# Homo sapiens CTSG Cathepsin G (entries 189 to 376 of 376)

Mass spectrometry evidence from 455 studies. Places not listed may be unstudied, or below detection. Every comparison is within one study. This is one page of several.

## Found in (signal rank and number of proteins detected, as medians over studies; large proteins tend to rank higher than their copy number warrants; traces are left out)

  esophagus: #1600 of 5800 (3 studies, 170 to 2100)
  left atrium: #1500 of 5300 (1 study)
  thyroid gland: #1300 of 4000 (3 studies, 820 to 1900)
  heart left ventricle: #1600 of 5500 (3 studies, 1500 to 2400)
  colon mucosa: #1300 of 3700 (4 studies, 880 to 2000)
  paraganglioma: #1300 of 3500 (1 study)
  adrenal medulla: #1100 of 2400 (1 study)
  anus: #1100 of 2600 (1 study)
  lymph node perfusate: #850 of 1500 (1 study)
  acute myeloid leukemia cells: #1500 of 4300 (1 study)
  aortic valve: #1400 of 3800 (1 study)
  skeletal muscle fibers: #990 of 1800 (3 studies, 650 to 1000)
  testis: #1500 of 3900 (2 studies, 980 to 1900)
  right atrial appendage: #1500 of 3900 (1 study)
  skeletal muscle: #1300 of 3000 (9 studies, middle half 1200 to 1400)
  blood serum: #880 of 1300 (1 study)
  mitral valve: #1300 of 3000 (1 study)
  semen: #1000 of 1800 (1 study)
  seminal vesicle: #1100 of 1800 (1 study)
  heart: #1600 of 4300 (2 studies, 1300 to 2000)
  colon goblet cells: #2100 of 6800 (1 study)
  chorionic villi: #990 of 1500 (1 study)
  hepatocytes: #1800 of 4500 (3 studies, 1300 to 2800)
  tumor interstitial fluid: #1300 of 2200 (1 study)
  placenta: #1400 of 2500 (1 study)
  left ventricle: #2000 of 5000 (5 studies, 1700 to 2600)
  monocyte-derived dendritic cells: #1300 of 2100 (1 study)
  Kasumi-1 cells: #2000 of 5000 (2 studies, 1900 to 2200)
  monocyte-derived macrophages: #1800 of 3900 (2 studies, 1700 to 1900)
  adrenal gland: #2300 of 6300 (3 studies, 1900 to 3300)
  soleus muscle: #1700 of 3600 (1 study)
  small airway: #1500 of 2600 (1 study)
  jejunal enterocytes: #2400 of 6200 (1 study)
  interventricular septum: #2300 of 5400 (1 study)
  right atrium: #2300 of 5200 (2 studies, 1900 to 2700)
  chronic lymphocytic leukemia cells: #2000 of 4000 (2 studies, 1500 to 2600)
  CD8+ T cell clones: #1700 of 2800 (1 study)
  EOL-1 cells: #2600 of 5900 (1 study)
  muscle-tendon tissue: #2000 of 3000 (1 study)
  kidney cortex: #3000 of 6200 (1 study)
  endometrium: #2400 of 4000 (1 study)
  microglia: #3400 of 7200 (1 study)
  Jurkat cells: #3500 of 7500 (8 studies, middle half 2900 to 3700)
  CD4+CCR6+ T cells: #3000 of 5000 (1 study)
  skin tumor: #3500 of 6500 (1 study)
  kidney tubules: #3100 of 5000 (1 study)
  cerebral cortex: #3300 of 5500 (1 study)
  CA1 region of hippocampus: #3500 of 5300 (1 study)
  kidney tubulointerstitium: #4100 of 6800 (1 study)
  granulosa cells: #3800 of 5700 (1 study)
  anterior lens capsule: #3800 of 5500 (1 study)
  colon organoids: #4700 of 7500 (1 study)
  TEX cells: #4500 of 6800 (1 study)

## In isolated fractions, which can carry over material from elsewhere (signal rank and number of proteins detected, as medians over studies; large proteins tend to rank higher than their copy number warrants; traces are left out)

  skin, amyloid fibril extract: #11 of 1900 (1 study)
  neutrophils, neutrophil extracellular traps: #8 of 400 (2 studies, 6 to 10)
  lung, insoluble fraction: #16 of 1400 (1 study)
  THP-1 cells, culture medium: #41 of 2000 (1 study)
  wound fluid, peptide fraction (<30 kDa filtrate): #27 of 840 (1 study)
  saliva, extracellular vesicles: #30 of 900 (2 studies, 28 to 33)
  dental calculus, insoluble fraction (microbial community with Homo sapiens): #24 of 290 (1 study)
  3D bone model, culture medium: #75 of 2300 (1 study)
  red blood cells, membrane vesicles: #43 of 410 (1 study)
  U937 cells, culture medium: #100 of 2100 (1 study)
  lung, extracellular matrix: #42 of 320 (1 study)
  dermis, guanidine-extractable matrix: #31 of 140 (1 study)
  dermis, salt-extractable matrix: #70 of 640 (1 study)
  red blood cells, membranes: #72 of 440 (1 study)
  lung scaffold, decellularized extracellular matrix: #77 of 480 (1 study)
  skin, soluble ECM extract: #99 of 700 (1 study)
  HL-60 cells, SMA-resistant membranes: #150 of 1400 (1 study)
  lung, extracellular vesicles: #170 of 1800 (1 study)
  MCF7 cells, extracellular vesicles: #210 of 2600 (1 study)
  neutrophils, cytosol: #170 of 1500 (1 study)
  HL-60 cells, nucleus: #180 of 1900 (1 study)
  bone marrow, extracellular vesicles: #140 of 950 (1 study)
  K562 cells, SMA-resistant membranes: #120 of 710 (1 study)
  salivary pellicle, 3-min pellicle: #110 of 440 (1 study)
  glomerulus, extracellular matrix-enriched fraction: #180 of 1100 (1 study)
  Jurkat cells, extracellular vesicles: #230 of 1600 (1 study)
  skin, cellular extract: #230 of 1500 (1 study)
  PLB-985 cells, extracellular vesicles (Homo sapiens with Aspergillus fumigatus): #240 of 1500 (1 study)
  PLB-985 cells, extracellular vesicles: #240 of 1500 (1 study)
  THP-1 macrophages, culture medium: #220 of 1200 (1 study)
  appendix, lysosome-enriched fraction: #320 of 2100 (1 study)
  liver, low-speed pellet: #490 of 3600 (1 study)
  ascites, extracellular vesicles: #370 of 1500 (1 study)
  kidney tubulointerstitium, extracellular matrix-enriched fraction: #420 of 1500 (1 study)
  liver, microsomes: #670 of 3800 (1 study)
  blood plasma, depleted of abundant proteins: #510 of 2200 (3 studies, 150 to 850)
  liver, RIPA-insoluble fraction: #440 of 1600 (1 study)
  seminal plasma, extracellular vesicles: #560 of 2200 (1 study)
  lung, soluble fraction: #610 of 2300 (1 study)
  angular gyrus, sarkosyl-insoluble fraction: #1200 of 7500 (1 study)
  cerebral cortex, microvessels: #1700 of 6100 (1 study)

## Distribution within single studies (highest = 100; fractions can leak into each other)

  thyroid cancer cells 100, central nervous system cancer cell lines 41, biliary tract cancer cell lines 39
  dermis 100, subcutis 46, epidermis 7, stratum corneum 2
  Mono-Mac-6 cells 100, PL-21 cells 62, MM6 cells 58, OCI-AML3 cells 45, down to SKM-1 cells 1
  stromal vascular fraction 100, white adipose tissue 15, adipocytes 2

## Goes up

  term vs second trimester gestation [extracellular vesicles isolated from human amniotic fluid]: 14× (n=6)
  Crohn's disease affected area vs control [ascending colon biopsies from pediatric patients]: 4.1× (n=32)
  ulcerative colitis affected area vs control [ascending colon biopsies from pediatric patients]: 4.6× (n=30)
  Crohn's disease affected area vs non-affected area [ascending colon biopsies from pediatric patients]: 3.3× (n=32)
  ARDS vs healthy control [sorted CD14++CD16- classical blood monocytes of adults]: 5.9× (n=4)
  activated platelet-rich plasma vs platelet-poor plasma [blood plasma fractions of elderly patients after depletion of abundant proteins]: 7.7× (n=32)
  end of surgery vs before surgery [serum of patients undergoing elective major surgery]: 2.2× (n=20)
  first postoperative day vs before surgery [serum of patients undergoing elective major surgery]: 3.4× (n=20)
  subarachnoid hemorrhage vs control [cerebrospinal fluid from human patients]: 2.2× (n=4)
  inflamed Crohn's disease vs non-IBD control [colon mucosa from surgical resections of humans]: 3.2× (n=8)
  colorectal cancer vs adenoma [colorectal carcinoma tissue vs colorectal adenoma tissue]: 4.1× (n=30)
  toxic epidermal necrolysis vs healthy skin [pan-cytokeratin-positive keratinocytes laser-microdissected from FFPE skin biopsies of people]: 3.1× (n=5)
  active eosinophilic esophagitis vs controls without active disease [esophageal biopsies from people]: 2.1× (n=15)
  14 days on 2D polystyrene vs day 0 [CD34-positive hematopoietic stem cells from mobilized peripheral blood of healthy donors, expanded in vitro]: 2.9× (n=4)
  14 days on 3D PDMS scaffolds vs day 0 [CD34-positive hematopoietic stem cells from mobilized peripheral blood of healthy donors, expanded in vitro]: 3.3× (n=4)
  ulcer edge vs paired non-involved tissue [ileal biopsies from patients with Crohn's disease]: 1.9× (n=8)
  aneurysm tissue without thrombus vs control aorta [infrarenal abdominal aorta tissue from human adults]: 8.3× (n=5)
  polyomavirus BK nephropathy vs stable graft function control [formalin-fixed paraffin-embedded kidney transplant biopsies from patients]: quantified only in BK nephropathy (n=5, technical repeats)
  diabetic kidney disease vs non-diseased kidney [formalin-fixed paraffin-embedded kidney explant tissue from humans]: 3.8× (n=5)
  severe alcohol-related hepatitis vs healthy liver [RIPA-insoluble protein fraction of human liver tissue]: 5.8× (n=11)
  severe alcohol-related hepatitis vs alcohol-related cirrhosis [RIPA-insoluble protein fraction of human liver tissue]: 3.7× (n=11)
  fibrotic honeycomb airways vs non-fibrotic control airways [airway cells laser-microdissected from human lung tissue sections]: 5.5× (n=6)
  CAF-induced MDSC vs immature dendritic cells [monocyte-derived myeloid cells from healthy human blood donors]: 4.4× (n=3)
  signet ring carcinoma cells vs non-cancerous epithelial cells [laser-microdissected cells from formalin-fixed prostate tissue of a patient with signet ring cell carcinoma]: 8× (n=3)
  skin incision vs contralateral non-incised skin [skin biopsies of human volunteers]: 2.5× (n=21)
  periprosthetic joint infection vs non-infectious arthroplasty failure [sonicate fluid from arthroplasty components removed at revision surgery from people]: 10× (n=24)
  postoperative leakage vs no leakage, day 3 after surgery [postoperative abdominal drain fluid from patients after pancreatic surgery]: 2.4× (n=14)
  Sertoli cell only syndrome vs obstructive azoospermia with normal spermatogenesis [formalin-fixed paraffin-embedded testis biopsies from men with azoospermia]: 1.7× (n=9)
  Semliki Forest virus infection vs mock [human THP-1 cells]: 1.7× (n=4)
  PMA (24 h) vs untreated [human wild-type THP-1 cells]: 3.2× (n=4)
  PMA (24 h) vs untreated, in CAPN2 knockout cells [human CAPN2-knockout THP-1 cells]: 2.6× (n=4)
  MVA infection (12 h) vs mock-infected (12 h) [PMA-differentiated human THP-1 macrophages]: 3.7× (n=2)
  MVA infection with cytosine arabinoside (12 h) vs mock-infected (12 h) [PMA-differentiated human THP-1 macrophages]: 3.6× (n=2)
  heat-inactivated MVA (12 h) vs mock-infected (12 h) [PMA-differentiated human THP-1 macrophages]: 1.9× (n=2)
  reconditioning with whole blood vs decellularized [tissue-engineered human veins]: 2.5× (n=15)

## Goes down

  adrenocortical tumour vs normal adrenal tissue [adrenal gland tissue from children]: 2.6× (n=32)
  quiescent (G0) vs cycling (G1) [human acute myeloid leukemia cells sorted by cell-cycle state]: 7.5× (n=3)
  TGS1 knockdown vs control shRNA [human acute myeloid leukaemia cells]: 1.6× (n=3)
  4 months after COVID-19 vs acute phase [serum from human adults depleted of abundant proteins]: 2.1× (n=16)
  rosiglitazone vs solvent control [adipocytes differentiated in culture from stromal vascular fraction cells of human subcutaneous adipose tissue]: 1.7× (n=7)
  sodium butyrate (0.5 mM, 5 days) vs undifferentiated [human HL-60 clone 15 cells]: 2.2× (n=4)
  sodium butyrate plus IL-5 (5 days) vs undifferentiated [human HL-60 clone 15 cells]: 2.9× (n=4)
  aortic valve stenosis vs mitral valve regurgitation [left ventricular myocardial tissue of human adults]: 2.2× (n=17)
  hepatocellular carcinoma tumor vs adjacent non-tumor tissue [liver tissue from patients with hepatocellular carcinoma]: 2.8× (n=124)
  hepatocellular carcinoma vs intrahepatic cholangiocarcinoma on normal liver [fresh-frozen tumour tissue from patients with liver or bile duct cancers]: 12× (n=6)
  hepatocellular carcinoma tumor vs matched adjacent non-tumor tissue [liver tissue of hepatocellular carcinoma patients]: 6.7× (n=8)
  M1 macrophages vs monocytes [monocyte-derived myeloid cells from healthy human blood donors vs monocytes from healthy human blood donors]: 530× (n=3)
  M2 macrophages vs monocytes [monocyte-derived myeloid cells from healthy human blood donors vs monocytes from healthy human blood donors]: 390× (n=3)
  wild-type COX4I1 cDNA vs empty vector [mitochondria isolated from COX4I1-knockout human MOLM-13 leukemia cells]: 1.5× (n=3)
  100 nM crenolanib vs DMSO control [extracellular vesicles secreted by human MOLM-14 acute myeloid leukemia cells]: 1.5× (n=3)
  ALAS1 sgRNA vs scrambled sgRNA, 6 days after doxycycline [human OCI-AML3 acute myeloid leukemia cells with doxycycline-induced sgRNA expression]: 1.6× (n=4)
  blood frozen at -80 °C for 21 days vs fresh, extruded vesicles [erythrocyte membrane vesicles extruded from ghosts of human donor erythrocytes]: 4.5× (n=3)
  blood frozen at -80 °C for 21 days vs fresh, ultracentrifuged vesicles [erythrocyte membrane vesicles from human donor erythrocytes, purified by ultracentrifugation on a citrate cushion]: 2.8× (n=3)
  0.22 um filtration vs non-processed [stimulated whole saliva pooled from healthy adult volunteers]: 28× (n=3)
  0.45 um filtration vs non-processed [stimulated whole saliva pooled from healthy adult volunteers]: 31× (n=3)
  pasteurization (65 C, 30 min) vs non-processed [stimulated whole saliva pooled from healthy adult volunteers]: 23× (n=3)
  Sjögren's disease vs healthy controls [saliva of adult women]: 3.5× (n=19)
  psoriatic lesional skin vs healthy skin [skin biopsies of human volunteers and psoriasis patients]: 2× (n=5)
  lesional vs normally looking skin of psoriasis patients [skin biopsies of human volunteers and psoriasis patients]: 1.8× (n=5)
  7 days after wounding vs 1 day after wounding [full-thickness skin biopsies from leg wounds of healthy older adults]: 1.4× (n=14)
  20 nm ammonium gold nanoparticles (15 µg/mL, 24 h) vs untreated [undifferentiated human THP-1 monocytic cells]: 3.2× (n=3)
  LPS (100 ng/ml, 24 h) vs untreated [human THP-1 monocytic cells]: 6.3× (n=3)
  TNF plus cycloheximide (24 h) vs before treatment [culture supernatant of human THP-1 cells]: 15× (n=4)
  PMA-differentiated M0 macrophages vs undifferentiated THP-1 monocytes [PMA-differentiated human THP-1 macrophages vs human THP-1 cells]: 130× (n=3)
  prostratin vs untreated [human U1 promonocytic cells latently infected with HIV-1]: 2.3× (n=3)
  DON vs untreated [human U1 promonocytic cells latently infected with HIV-1]: 1.6× (n=3)
  DON plus prostratin vs untreated [human U1 promonocytic cells latently infected with HIV-1]: 1.9× (n=3)
  TNF plus Smac mimetic plus IDN-6556 (7 h) vs untreated [culture supernatant of human U937 cells]: 2× (n=4)
  prostratin vs untreated [human U937 promonocytic cells]: 1.4× (n=3)
  fibroid vs myometrium [uterine fibroid tissue from women undergoing surgery vs uterine myometrium tissue from women undergoing surgery for uterine fibroids]: 1.6× (n=39)
  osteoblastic vs osteolytic prostate cancer bone metastasis [decalcified lumbar vertebral cancellous bone from human cadavers]: 3.7× (n=14)

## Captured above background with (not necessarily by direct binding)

  anti-USP15 IP vs IgG IP, both after mitomycin C [immunoprecipitates from human Kasumi-1 acute myeloid leukemia cells]: quantified only in USP15 IP, MMC (n=4)
  probe-labelled vs no-probe control, in normal tumor-adjacent tissue [normal tumor-adjacent lung tissue of non-small cell lung cancer patients]: 3.3× (n=10)
  hnRNPM-GFP pull-down vs GFP alone [anti-GFP pull-downs from human THP-1 monocytic cells]: quantified only in hnRNPM-GFP (n=4)
  CDK11 pull-down vs rabbit IgG, OTS964-treated cells [pull-downs from nuclear and chromatin lysates of human THP-1 cells]: quantified only in CDK11 OTS964 (n=3)

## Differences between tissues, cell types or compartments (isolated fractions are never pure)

  adipocyte-fraction EVs vs stromal vascular fraction EVs [Homo sapiens extracellular vesicles]: 3.8× lower (n=11)
  primary adipocytes vs stromal vascular fraction [Homo sapiens]: 42× lower (n=7)
  EV-rich SEC fraction vs bulk protein SEC fraction [Homo sapiens ascites]: 10× higher (n=12)
  density fraction 7 (mitochondria-enriched EVs) vs fraction 4 (endo-lysosomal-enriched EVs) [extracellular vesicles isolated by density gradient from postmortem brain tissue of individuals with Alzheimer's disease]: 4.9× higher (n=8)
  immune-enriched vs tumor-enriched cellular neighborhood [archival FFPE triple-negative breast cancer tissue, laser-microdissected cellular neighborhoods]: 21× higher (n=4)
  nucleus vs cytosol, resting cells [Homo sapiens CD4+ T cells]: 4× higher (n=3)
  epithelium overlying fibroblastic foci vs IPF alveoli [laser-capture microdissected formalin-fixed lung tissue from humans]: 4.6× lower (n=11)
  tumor cell regions vs cancer-associated fibroblast regions [Homo sapiens]: 1.8× lower (n=3)
  100,000 g pellet vs 10,000 g pellet [extracellular vesicles from conditioned medium of human Jurkat cells]: 3.8× higher (n=3)
  blood vessels vs alveoli [laser-microdissected formalin-fixed paraffin-embedded lung sections from people with idiopathic pulmonary fibrosis]: 1.9× lower (n=3)
  monocytes vs CD8+ T cells [Homo sapiens]: 47× higher (n=4)
  islets vs exocrine tissue, non-pregnant [Homo sapiens]: 3.5× lower (n=6)
  skull vs pelvis [Homo sapiens]: 1.8× lower (n=15)
  synovial fluid vs blood plasma [Homo sapiens]: 7.9× higher (n=9)
  whole adipose tissue vs stromal vascular fraction [Homo sapiens]: 4.4× lower (n=7)